Homo sapiens Intermediate filament family orphan 2 (IFFO2)

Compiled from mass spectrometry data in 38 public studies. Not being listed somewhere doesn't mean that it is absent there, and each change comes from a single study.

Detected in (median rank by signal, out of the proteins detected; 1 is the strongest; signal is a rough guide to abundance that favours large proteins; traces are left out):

- skin; no. 2300 of 3400 (1 study)
- stratum corneum; no. 2300 of 3500 (1 study)
- HT-29 cells; no. 3700 of 8000 (2 studies, 2900 to 4600)
- iPSC-derived cardiomyocytes; no. 3300 of 6000 (1 study)
- organotypic epidermis; no. 3700 of 6700 (1 study)
- urothelial cells; no. 4100 of 7500 (1 study)
- HaCaT cells; no. 3600 of 5800 (1 study)
- 1BR3-hTERT cells; no. 4300 of 7400 (1 study)
- urothelial cells (Homo sapiens with BK polyomavirus); no. 4400 of 7500 (1 study)
- HaCaT cells (Homo sapiens with Human alphaherpesvirus 1); no. 3900 of 5800 (1 study)
- foreskin fibroblasts; no. 4900 of 9000 (1 study)
- kidney tubular epithelial cells; no. 5000 of 9200 (1 study)
- N/TERT-1 keratinocytes; no. 4500 of 6900 (1 study)
- HT-1080 cells; no. 5200 of 8500 (2 studies, 4600 to 5900)
- iPSC-derived astrocytes (Homo sapiens with JC polyomavirus); no. 5000 of 7600 (1 study)
- HepG2 cells; no. 5300 of 8200 (1 study)
- head and neck squamous cell carcinoma tumor; no. 5700 of 9200 (1 study)
- embryonic stem cells; no. 6000 of 9000 (1 study)
- embryoid bodies; no. 6000 of 9000 (1 study)
- MCF7 cells; no. 6100 of 8900 (1 study)

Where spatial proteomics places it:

- mitochondrion; NCI-H1568 cells
- cytosol; NCI-H2009 cells
- centrosome; HEK293 cells

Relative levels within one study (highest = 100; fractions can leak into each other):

- HCC38 cells 100, HCC1143 cells 37, BT-20 cells 32, SUM149PT cells 22, down to T47D cells 7
- HT-29 cells 100, RKO cells 26, induced pluripotent stem cells 22

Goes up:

- influenza A virus infection (18 h) vs mock — human A549 cells — 2.1x (n=3)
- auxin-induced UPF1 depletion (24 h) vs DMSO — human HCT116 cells with auxin-inducible degron-tagged UPF1 — 1.6x (n=4)
- hypoxia (1% O2, 1 week) vs normoxia (21% O2) — human HEK293 wild-type cells — quantified only in Hypoxia (n=3)
- elesclomol with CuCl2 vs vehicle (DMSO) — human HT-1080 fibrosarcoma cells — 2x (n=3)
- 8 uM Bortezomib (4 h) vs untreated, proliferative cells — human IMR90 lung fibroblasts — 1.9x (n=4)
- 8 uM Bortezomib (4 h) vs untreated, senescent cells — human IMR90 lung fibroblasts — 1.7x (n=4)
- day 1 vs day 0 of neuronal differentiation — H9 human embryonic stem cells differentiating into induced neurons by NGN2 induction — 4x (n=2)
- day 2 vs day 0 of neuronal differentiation — H9 human embryonic stem cells differentiating into induced neurons by NGN2 induction — 2.6x (n=2)
- day 4 vs day 0 of neuronal differentiation — H9 human embryonic stem cells differentiating into induced neurons by NGN2 induction — 1.5x (n=2)
- day 6 vs day 0 of neuronal differentiation — H9 human embryonic stem cells differentiating into induced neurons by NGN2 induction — 1.3x (n=2); this study has 3 more such comparisons
- passage 0 vs day 17 of differentiation — human induced pluripotent stem cells differentiated into keratinocytes in culture — 4.1x (n=5)
- day 3 of neuronal differentiation vs undifferentiated iPSCs — human KOLF2.1J iPSCs differentiated into neurons in culture — 6.2x (n=5)
- day 7 of neuronal differentiation vs undifferentiated iPSCs — human KOLF2.1J iPSCs differentiated into neurons in culture — 4.4x (n=5)
- day 21 of neuronal differentiation vs undifferentiated iPSCs — human KOLF2.1J iPSCs differentiated into neurons in culture — 2.5x (n=5)
- IGF1 supplementation vs none, day 8 of differentiation — primary human myotubes differentiated in culture from skeletal muscle myoblasts in serum-free medium — 3.9x (n=4)
- 5 uM brequinar (24 h) vs DMSO — human PaTu-8988T pancreatic cancer cells — 1.7x (n=3)
- temozolomide for 6 days vs untreated — human U251 glioblastoma cells under continuous temozolomide treatment — 2x (n=5)

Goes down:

- DZNep vs vehicle, mock-infected — human A549-ACE2 cells — quantified only in mock vehicle (n=4)
- vaccinia virus 8 h vs 18 h mock — human HFFF-TERT fibroblasts — 1.8x (n=3)
- vaccinia virus 12 h vs 18 h mock — human HFFF-TERT fibroblasts — 2.7x (n=3)
- vaccinia virus 18 h vs 18 h mock — human HFFF-TERT fibroblasts — 2.6x (n=3)
- vaccinia virus vs mock, both with AraC for 6 h — human HFFF-TERT fibroblasts — 1.5x (n=3)
- serum starvation (0.01% FBS, 1 day) vs complete medium — proliferative early-passage human IMR90 lung fibroblasts — 2.6x (n=3)
- PRLX-93936 (500 nM, 10 h) vs DMSO — human PANC-1 pancreatic cancer cells — 2.2x (n=3)
- 500 nM brequinar (7 days) vs DMSO — human PaTu-8902 pancreatic cancer cells — 1.4x (n=3)
- 5 uM brequinar (7 days) vs DMSO — human PaTu-8902 pancreatic cancer cells — 1.3x (n=3)
- compound T (48 h) vs DMSO — human PC3 cells — quantified only in PC3 DMSO (n=3)

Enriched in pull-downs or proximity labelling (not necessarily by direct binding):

- APEX2-ULK1 vs APEX2 alone, both with non-targeting siRNA — APEX2 proximity-labelling streptavidin pull-downs from human HEK293 Flp-In T-REx cells — 23x (n=3)
- TurboID-TRIM52 pull-down vs TurboID-EGFP pull-down, both with epoxomicin — streptavidin pull-downs of biotinylated proteins from human RKO cells expressing TurboID-TRIM52 vs streptavidin pull-downs of biotinylated proteins from human RKO cells expressing TurboID-EGFP — 3.1x (n=3)
- APEX2-ULK1 wild type vs APEX2 alone, both tethered to mitochondria — APEX2 proximity-labelling streptavidin pull-downs from human U2OS Flp-In T-REx cells expressing mitochondria-anchored FRB-FIS1 — 6.7x (n=3)
- APEX2-ULK1-K46I vs APEX2 alone, both tethered to mitochondria — APEX2 proximity-labelling streptavidin pull-downs from human U2OS Flp-In T-REx cells expressing mitochondria-anchored FRB-FIS1 — 4.5x (n=3)

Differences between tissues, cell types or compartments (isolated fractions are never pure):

- HT-29 cells vs iPSCs — Homo sapiens — 4.5x higher (n=3)

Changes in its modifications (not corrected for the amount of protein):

- S333 phosphorylation (Q5TF58): 10 µM L41 (72 h) vs untreated — human U251 glioblastoma cells — 1.8x lower (n=4)
- S333 phosphorylation (Q5TF58): 10 µM ALGERNON (72 h) vs untreated — human U251 glioblastoma cells — 1.5x higher (n=4)
- T239 phosphorylation (Q5TF58): 30 min anti-IgM stimulation vs unstimulated, both with DMSO solvent — human BL-2 Burkitt lymphoma cells — 2.1x higher (n=2)